# APZ42_012178 Cleavage stimulation factor 64 kDa subunit in Daphnia magna

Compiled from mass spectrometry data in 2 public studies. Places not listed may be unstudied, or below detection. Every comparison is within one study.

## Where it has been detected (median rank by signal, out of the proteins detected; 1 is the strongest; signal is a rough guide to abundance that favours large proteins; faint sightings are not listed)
gut [#130 of 5000 (1 study)]
whole body [#340 of 4400 (1 study)]
whole organism [#250 of 2300 (1 study)]